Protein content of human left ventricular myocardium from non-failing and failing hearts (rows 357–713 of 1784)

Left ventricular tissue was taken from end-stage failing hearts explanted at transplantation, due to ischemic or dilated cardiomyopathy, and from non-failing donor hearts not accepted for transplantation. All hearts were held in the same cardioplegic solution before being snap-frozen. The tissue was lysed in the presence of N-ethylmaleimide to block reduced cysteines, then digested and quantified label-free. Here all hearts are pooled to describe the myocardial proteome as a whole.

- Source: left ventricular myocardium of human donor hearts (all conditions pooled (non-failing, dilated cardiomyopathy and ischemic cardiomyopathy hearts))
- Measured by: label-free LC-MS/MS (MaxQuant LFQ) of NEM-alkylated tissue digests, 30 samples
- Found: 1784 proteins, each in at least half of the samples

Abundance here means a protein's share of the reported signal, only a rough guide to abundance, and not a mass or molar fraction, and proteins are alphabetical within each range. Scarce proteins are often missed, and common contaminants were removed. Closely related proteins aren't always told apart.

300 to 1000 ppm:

| gene | protein name |
| --- | --- |
| ALDH7A1 | Alpha-aminoadipic semialdehyde dehydrogenase |
| ALDH9A1 | 4-trimethylaminobutyraldehyde dehydrogenase |
| ANXA1 | Annexin A1 |
| APOO | MICOS complex subunit MIC26 |
| ARF1/ARF3 | ADP-ribosylation factor 1 |
| ATP5F1D | ATP synthase F(1) complex subunit delta, mitochondrial |
| BGN | Biglycan |
| CAPZB | F-actin-capping protein subunit beta |
| CD36 | Platelet glycoprotein 4 |
| CNDP2 | Cytosolic non-specific dipeptidase |
| DCN | Decorin |
| EZR | Ezrin |
| H2AC14/H2AC12/H2AJ/… | Histone H2A type 1-J |
| KIF5B | Kinesin-1 heavy chain |
| LAMB1 | Laminin subunit beta-1 |
| ME2 | NAD-dependent malic enzyme, mitochondrial |
| MYL12A/MYL12B | Myosin regulatory light chain 12A |
| NIBAN1 | Protein Niban 1 |
| PTGES2 | Prostaglandin E synthase 2 |
| RNH1 | Ribonuclease inhibitor |
| RPN1 | Dolichyl-diphosphooligosaccharide--protein glycosyltransferase subunit 1 |
| SLC25A6 | ADP/ATP translocase 3 |
| SUCLG1 | Succinate--CoA ligase [ADP/GDP-forming] subunit alpha, mitochondrial |

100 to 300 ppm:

| gene name | name |
| --- | --- |
| A1BG | Alpha-1B-glycoprotein |
| A2M | Alpha-2-macroglobulin |
| AAMDC | Mth938 domain-containing protein |
| ABHD10 | Palmitoyl-protein thioesterase ABHD10, mitochondrial |
| ACAA1 | 3-ketoacyl-CoA thiolase, peroxisomal |
| ACADSB | Short/branched chain specific acyl-CoA dehydrogenase, mitochondrial |
| ACOT13 | Acyl-coenzyme A thioesterase 13 |
| ACTR1A | Alpha-centractin |
| ACTR2 | Actin-related protein 2 |
| ADH5 | Alcohol dehydrogenase class-3 |
| ADIPOQ | Adiponectin |
| ADIRF | Adipogenesis regulatory factor |
| ADSS1 | Adenylosuccinate synthetase isozyme 1 |
| AGK | Acylglycerol kinase, mitochondrial |
| AHCY | Adenosylhomocysteinase |
| AKR1A1 | Aldo-keto reductase family 1 member A1 |
| AKR1B1 | Aldo-keto reductase family 1 member B1 |
| AKR7A2 | Aflatoxin B1 aldehyde reductase member 2 |
| ALAD | Delta-aminolevulinic acid dehydratase |
| ALDH1A1 | Aldehyde dehydrogenase 1A1 |
| ALDH5A1 | Succinate-semialdehyde dehydrogenase, mitochondrial |
| ANK2 | Ankyrin-2 |
| ANK3 | Ankyrin-3 |
| ANKRD1 | Ankyrin repeat domain-containing protein 1 |
| ANXA3 | Annexin A3 |
| ANXA7 | Annexin A7 |
| APEH | Acylamino-acid-releasing enzyme |
| APOA4 | Apolipoprotein A-IV |
| APOOL | MICOS complex subunit MIC27 |
| ARL6IP5 | PRA1 family protein 3 |
| ATAD3A/ATAD3B | ATPase family AAA domain-containing protein 3A |
| ATIC | Bifunctional purine biosynthesis protein ATIC |
| ATP1A3 | Sodium/potassium-transporting ATPase subunit alpha-3 |
| ATP1B1 | Sodium/potassium-transporting ATPase subunit beta-1 |
| ATP5ME | ATP synthase F(0) complex subunit e, mitochondrial |
| ATP5MF | ATP synthase F(0) complex subunit f, mitochondrial |
| BAG3 | BAG family molecular chaperone regulator 3 |
| BCAM | Basal cell adhesion molecule |
| BCKDHA | 2-oxoisovalerate dehydrogenase subunit alpha, mitochondrial |
| BDH1 | D-beta-hydroxybutyrate dehydrogenase, mitochondrial |
| BLVRB | Flavin reductase (NADPH) |
| BSG | Basigin |
| C1QBP | Complement component 1 Q subcomponent-binding protein, mitochondrial |
| C4A | Complement C4-A |
| CA1 | Carbonic anhydrase 1 |
| CALD1 | Caldesmon |
| CALM3/CALM2/CALM1 | Calmodulin-3 |
| CALR | Calreticulin |
| CAP2 | Adenylyl cyclase-associated protein 2 |
| CAPNS1 | Calpain small subunit 1 |
| CAST | Calpastatin |
| CAT | Catalase |
| CBR1 | Carbonyl reductase [NADPH] 1 |
| CCDC141 | Coiled-coil domain-containing protein 141 |
| CCT2 | T-complex protein 1 subunit beta |
| CCT3 | T-complex protein 1 subunit gamma |
| CCT4 | T-complex protein 1 subunit delta |
| CCT8 | T-complex protein 1 subunit theta |
| CDC37 | Hsp90 co-chaperone Cdc37 |
| CFB | Complement factor B |
| CFL1 | Cofilin-1 |
| CISD1 | CDGSH iron-sulfur domain-containing protein 1 |
| CKAP4 | Cytoskeleton-associated protein 4 |
| CLIC1 | Chloride intracellular channel protein 1 |
| CLIC4 | Chloride intracellular channel protein 4 |
| CLU | Clusterin |
| CMYA5 | Cardiomyopathy-associated protein 5 |
| COL15A1 | Collagen alpha-1(XV) chain |
| COL18A1 | Collagen alpha-1(XVIII) chain |
| COPS4 | COP9 signalosome complex subunit 4 |
| COQ5 | 2-methoxy-6-polyprenyl-1,4-benzoquinol methylase, mitochondrial |
| COQ6 | Ubiquinone biosynthesis monooxygenase COQ6, mitochondrial |
| COQ7 | NADPH-dependent 3-demethoxyubiquinone 3-hydroxylase, mitochondrial |
| CP | Ceruloplasmin |
| CPT2 | Carnitine O-palmitoyltransferase 2, mitochondrial |
| CRYZ | Quinone oxidoreductase |
| CSTB | Cystatin-B |
| CTNNA3 | Catenin alpha-3 |
| CTSB | Cathepsin B |
| DARS2 | Aspartate--tRNA ligase, mitochondrial |
| DBT | Lipoamide acyltransferase component of branched-chain alpha-keto acid dehydrogenase complex, mitochondrial |
| DCTN2 | Dynactin subunit 2 |
| DCXR | L-xylulose reductase |
| DIABLO | Diablo IAP-binding mitochondrial protein |
| DNM1L | Dynamin-1-like protein |
| DPYSL3 | Dihydropyrimidinase-related protein 3 |
| DSG2 | Desmoglein-2 |
| DSTN | Destrin |
| DTNA | Dystrobrevin alpha |
| DUSP3 | Dual specificity protein phosphatase 3 |
| DYSF | Dysferlin |
| EEF1D | Elongation factor 1-delta |
| EEF1G | Elongation factor 1-gamma |
| EHD1 | EH domain-containing protein 1 |
| EIF4A1 | Eukaryotic initiation factor 4A-I |
| ENO2 | Gamma-enolase |
| ESD | S-formylglutathione hydrolase |
| FABP4 | Fatty acid-binding protein, adipocyte |
| FABP5 | Fatty acid-binding protein 5 |
| FAM162A | Protein FAM162A |
| FERMT2 | Fermitin family homolog 2 |
| FKBP1A | Peptidyl-prolyl cis-trans isomerase FKBP1A |
| FLNB | Filamin-B |
| GANAB | Neutral alpha-glucosidase AB |
| GBE1 | 1,4-alpha-glucan-branching enzyme |
| GC | Vitamin D-binding protein |
| GCDH | Glutaryl-CoA dehydrogenase, mitochondrial |
| GDI2 | Rab GDP dissociation inhibitor beta |
| GJA1 | Gap junction alpha-1 protein |
| GNAS | Guanine nucleotide-binding protein G(s) subunit alpha isoforms short |
| GSTO1 | Glutathione S-transferase omega-1 |
| GYG1 | Glycogenin-1 |
| H1-0 | Histone H1.0 |
| H3C15/H3-4/H3-3A/… | Histone H3.2 |
| HAGH | Hydroxyacylglutathione hydrolase, mitochondrial |
| HBD | Hemoglobin subunit delta |
| HDHD5 | Haloacid dehalogenase-like hydrolase domain-containing 5 |
| HEBP2 | Heme-binding protein 2 |
| HIBCH | 3-hydroxyisobutyryl-CoA hydrolase, mitochondrial |
| HINT1 | Adenosine 5'-monophosphoramidase HINT1 |
| HINT2 | Adenosine 5'-monophosphoramidase HINT2 |
| HNRNPH1 | Heterogeneous nuclear ribonucleoprotein H |
| HNRNPH3 | Heterogeneous nuclear ribonucleoprotein H3 |
| HNRNPK | Heterogeneous nuclear ribonucleoprotein K |
| HNRNPM | Heterogeneous nuclear ribonucleoprotein M |
| HNRNPU | Heterogeneous nuclear ribonucleoprotein U |
| HSD17B10 | 3-hydroxyacyl-CoA dehydrogenase type-2 |
| HSPA2 | Heat shock-related 70 kDa protein 2 |
| HSPA4 | Heat shock 70 kDa protein 4 |
| HYOU1 | Hypoxia up-regulated protein 1 |
| IARS2 | Isoleucine--tRNA ligase, mitochondrial |
| IDH1 | Isocitrate dehydrogenase [NADP] cytoplasmic |
| IDH3B | Isocitrate dehydrogenase [NAD] subunit beta, mitochondrial |
| IDH3G | Isocitrate dehydrogenase [NAD] subunit gamma, mitochondrial |
| IGKC | Immunoglobulin kappa constant |
| ILK | Scaffold protein ILK |
| IMPA1 | Inositol monophosphatase 1 |
| IQGAP1 | Ras GTPase-activating-like protein IQGAP1 |
| ISOC1 | Isochorismatase domain-containing protein 1 |
| ITGA7 | Integrin alpha-7 |
| ITGB1 | Integrin beta-1 |
| IVD | Isovaleryl-CoA dehydrogenase, mitochondrial |
| KGD4 | Alpha-ketoglutarate dehydrogenase component 4 |
| KPNB1 | Importin subunit beta-1 |
| LAMA4 | Laminin subunit alpha-4 |
| LAMA5 | Laminin subunit alpha-5 |
| LANCL1 | Glutathione S-transferase LANCL1 |
| LAP3 | Cytosol aminopeptidase |
| LDHD | Probable D-lactate dehydrogenase, mitochondrial |
| LETM1 | Mitochondrial proton/calcium exchanger protein |
| LGALS3 | Galectin-3 |
| LGALS3BP | Galectin-3-binding protein |
| LMO7 | LIM domain only protein 7 |
| LMOD2 | Leiomodin-2 |
| LPL | Lipoprotein lipase |
| LRBA | Lipopolysaccharide-responsive and beige-like anchor protein |
| LRG1 | Leucine-rich alpha-2-glycoprotein |
| LTA4H | Leukotriene A-4 hydrolase |
| MACF1 | Microtubule-actin cross-linking factor 1, isoforms 1/2/3/4/5 |
| MACROD1 | ADP-ribose glycohydrolase MACROD1 |
| MACROH2A1 | Core histone macro-H2A.1 |
| MAP1B | Microtubule-associated protein 1B |
| MCCC1 | Methylcrotonoyl-CoA carboxylase subunit alpha, mitochondrial |
| MICOS13 | MICOS complex subunit MIC13 |
| MLIP | Muscular LMNA-interacting protein |
| MLYCD | Malonyl-CoA decarboxylase, mitochondrial |
| MMUT | Methylmalonyl-CoA mutase, mitochondrial |
| MPI | Mannose-6-phosphate isomerase |
| MT-ND5 | NADH-ubiquinone oxidoreductase chain 5 |
| MTARC2 | Mitochondrial amidoxime reducing component 2 |
| MTHFD1 | C-1-tetrahydrofolate synthase, cytoplasmic |
| MYH1 | Myosin-1 |
| MYH10 | Myosin-10 |
| MYH11 | Myosin-11 |
| MYH14 | Myosin-14 |
| MYL6 | Myosin light polypeptide 6 |
| MYLK3 | Myosin light chain kinase 3 |
| MYO1C | Unconventional myosin-Ic |
| NAMPT | Nicotinamide phosphoribosyltransferase |
| NAPA | Alpha-soluble NSF attachment protein |
| NAXE | NAD(P)H-hydrate epimerase |
| NCLN | BOS complex subunit NCLN |
| NDRG2 | Protein NDRG2 |
| NDUFA11 | NADH dehydrogenase [ubiquinone] 1 alpha subcomplex subunit 11 |
| NDUFA3 | NADH dehydrogenase [ubiquinone] 1 alpha subcomplex subunit 3 |
| NDUFA7 | NADH dehydrogenase [ubiquinone] 1 alpha subcomplex subunit 7 |
| NDUFA8 | NADH dehydrogenase [ubiquinone] 1 alpha subcomplex subunit 8 |
| NDUFAB1 | Acyl carrier protein, mitochondrial |
| NDUFB11 | NADH dehydrogenase [ubiquinone] 1 beta subcomplex subunit 11, mitochondrial |
| NDUFB3 | NADH dehydrogenase [ubiquinone] 1 beta subcomplex subunit 3 |
| NDUFB5 | NADH dehydrogenase [ubiquinone] 1 beta subcomplex subunit 5, mitochondrial |
| NDUFB7 | NADH dehydrogenase [ubiquinone] 1 beta subcomplex subunit 7 |
| NDUFS5 | NADH dehydrogenase [ubiquinone] iron-sulfur protein 5 |
| NDUFS6 | NADH dehydrogenase [ubiquinone] iron-sulfur protein 6, mitochondrial |
| NEXN | Nexilin |
| NFS1 | Cysteine desulfurase |
| NIPSNAP3B | Protein NipSnap homolog 3B |
| NME2/NME2P1 | Nucleoside diphosphate kinase B |
| NQO2 | Ribosyldihydronicotinamide dehydrogenase [quinone] |
| NUBPL | Iron-sulfur cluster transfer protein NUBPL |
| OGN | Mimecan |
| ORM1 | Alpha-1-acid glycoprotein 1 |
| PACSIN3 | Protein kinase C and casein kinase substrate in neurons protein 3 |
| PALLD | Palladin |
| PALMD | Palmdelphin |
| PCBP1 | Poly(rC)-binding protein 1 |
| PCCA | Propionyl-CoA carboxylase alpha chain, mitochondrial |
| PCCB | Propionyl-CoA carboxylase beta chain, mitochondrial |
| PCMT1 | Protein-L-isoaspartate(D-aspartate) O-methyltransferase |
| PCYOX1 | Prenylcysteine oxidase 1 |
| PDCD6IP | Programmed cell death 6-interacting protein |
| PDIA6 | Protein disulfide-isomerase A6 |
| PDK1 | [Pyruvate dehydrogenase (acetyl-transferring)] kinase isozyme 1, mitochondrial |
| PDK2 | [Pyruvate dehydrogenase (acetyl-transferring)] kinase isozyme 2, mitochondrial |
| PDLIM3 | PDZ and LIM domain protein 3 |
| PITRM1 | Presequence protease, mitochondrial |
| PLIN3 | Perilipin-3 |
| PPIB | Peptidyl-prolyl cis-trans isomerase B |
| PPP1R12B | Protein phosphatase 1 regulatory subunit 12B |
| PPP1R7 | Protein phosphatase 1 regulatory subunit 7 |
| PPP2CA | Serine/threonine-protein phosphatase 2A catalytic subunit alpha isoform |
| PRELP | Prolargin |
| PRKAR2A | cAMP-dependent protein kinase type II-alpha regulatory subunit |
| PRKCSH | Glucosidase 2 subunit beta |
| PRKDC | DNA-dependent protein kinase catalytic subunit |
| PSMA5 | Proteasome subunit alpha type-5 |
| PSMA7/PSMA8 | Proteasome subunit alpha type-7 |
| PSMB1 | Proteasome subunit beta type-1 |
| PSMC3 | 26S proteasome regulatory subunit 6A |
| PSMC6 | 26S proteasome regulatory subunit 10B |
| PTGDS | Prostaglandin-H2 D-isomerase |
| PTGR2 | Prostaglandin reductase 2 |
| QDPR | Dihydropteridine reductase |
| RAB11B/RAB11A | Ras-related protein Rab-11B |
| RAB1B/RAB1C | Ras-related protein Rab-1B |
| RAB21 | Ras-related protein Rab-21 |
| RAB2A | Ras-related protein Rab-2A |
| RAB6A | Ras-related protein Rab-6A |
| RAB7A | Ras-related protein Rab-7a |
| RABEP1 | Rab GTPase-binding effector protein 1 |
| RAC1/RAC3/RAC2 | Ras-related C3 botulinum toxin substrate 1 |
| RAN | GTP-binding nuclear protein Ran |
| RDH13 | Retinol dehydrogenase 13 |
| RIDA | 2-iminobutanoate/2-iminopropanoate deaminase |
| RPL12 | Large ribosomal subunit protein uL11 |
| RPLP0/RPLP0P6 | Large ribosomal subunit protein uL10 |
| RPLP2 | Large ribosomal subunit protein P2 |
| RPS19 | Small ribosomal subunit protein eS19 |
| RPS3 | Small ribosomal subunit protein uS3 |
| RPS3A | Small ribosomal subunit protein eS1 |
| RPS8 | Small ribosomal subunit protein eS8 |
| RPS9 | Small ribosomal subunit protein uS4 |
| RPSA | Small ribosomal subunit protein uS2 |
| SAMM50 | Sorting and assembly machinery component 50 homolog |
| SEPTIN2 | Septin-2 |
| SERPINB1 | Leukocyte elastase inhibitor |
| SERPINC1 | Antithrombin-III |
| SFXN1 | Sideroflexin-1 |
| SGCB | Beta-sarcoglycan |
| SGCD | Delta-sarcoglycan |
| SGCG | Gamma-sarcoglycan |
| SLC25A20 | Mitochondrial carnitine/acylcarnitine carrier protein |
| SLC25A5 | ADP/ATP translocase 2 |
| SLIRP | SRA stem-loop-interacting RNA-binding protein, mitochondrial |
| SPR | Sepiapterin reductase |
| SSBP1 | Single-stranded DNA-binding protein, mitochondrial |
| ST13/ST13P5 | Hsc70-interacting protein |
| STAT1 | Signal transducer and activator of transcription 1-alpha/beta |
| STIP1 | Stress-induced-phosphoprotein 1 |
| STOM | Stomatin |
| STOML2 | Stomatin-like protein 2, mitochondrial |
| SUN1 | SUN domain-containing protein 1 |
| SVIL | Supervillin |
| SYNE2 | Nesprin-2 |
| SYNPO | Synaptopodin |
| TAGLN2 | Transgelin-2 |
| TALDO1 | Transaldolase |
| TCAP | Telethonin |
| TIMM13 | Mitochondrial import inner membrane translocase subunit Tim13 |
| TIMM44 | Mitochondrial import inner membrane translocase subunit TIM44 |
| TMEM143 | Transmembrane protein 143 |
| TMSB4X | Thymosin beta-4 |
| TNXB | Tenascin-X |
| TOMM70 | Mitochondrial import receptor subunit TOM70 |
| TPD52L2 | Tumor protein D54 |
| TPP1 | Tripeptidyl-peptidase 1 |
| TPT1 | Translationally-controlled tumor protein |
| TRAP1 | Heat shock protein 75 kDa, mitochondrial |
| TST | Thiosulfate sulfurtransferase |
| TUBA8 | Tubulin alpha-8 chain |
| TUBB6 | Tubulin beta-6 chain |
| UBE2N/UBE2NL | Ubiquitin-conjugating enzyme E2 N |
| UBE3C | Ubiquitin-protein ligase E3C |
| UQCR10 | Cytochrome b-c1 complex subunit 9 |
| UQCRQ | Cytochrome b-c1 complex subunit 8 |
| USP5 | Ubiquitin carboxyl-terminal hydrolase 5 |
| VLDLR | Very low-density lipoprotein receptor |
| VPS35 | Vacuolar protein sorting-associated protein 35 |
| VTN | Vitronectin |
| WARS1 | Tryptophan--tRNA ligase, cytoplasmic |
| WDR1 | WD repeat-containing protein 1 |
| XIRP2 | Xin actin-binding repeat-containing protein 2 |
| XPO1 | Exportin-1 |
| YWHAB | 14-3-3 protein beta/alpha |
| YWHAQ | 14-3-3 protein theta |

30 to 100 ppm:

| gene | protein |
| --- | --- |
| ACP1 | Low molecular weight phosphotyrosine protein phosphatase |
| ACSS3 | Acyl-CoA synthetase short-chain family member 3, mitochondrial |
| ARHGDIA | Rho GDP-dissociation inhibitor 1 |
| BZW2 | eIF5-mimic protein 1 |
| C9 | Complement component C9 |
| CAMK2B | Calcium/calmodulin-dependent protein kinase type II subunit beta |
| CCT6A | T-complex protein 1 subunit zeta |
| CRKL | Crk-like protein |
| CTNND1 | Catenin delta-1 |
| GLO1 | Lactoylglutathione lyase |
| GPT | Alanine aminotransferase 1 |
| HNRNPD | Heterogeneous nuclear ribonucleoprotein D0 |
| HP1BP3 | Heterochromatin protein 1-binding protein 3 |
| ITIH1 | Inter-alpha-trypsin inhibitor heavy chain H1 |
| KNG1 | Kininogen-1 |
| LCP1 | Plastin-2 |
| LMNB2 | Lamin-B2 |
| NCL | Nucleolin |
| NEDD8 | Ubiquitin-like protein NEDD8 |
| NLRX1 | NLR family member X1 |
| NUTF2 | Nuclear transport factor 2 |
| PDCD5 | Programmed cell death protein 5 |
| PGD | 6-phosphogluconate dehydrogenase, decarboxylating |
| PMPCB | Mitochondrial-processing peptidase subunit beta |
| PURA | Transcriptional activator protein Pur-alpha |
| RACK1 | Small ribosomal subunit protein RACK1 |
| SAA1 | Serum amyloid A-1 protein |
| TCP1 | T-complex protein 1 subunit alpha |
| UBQLN2 | Ubiquilin-2 |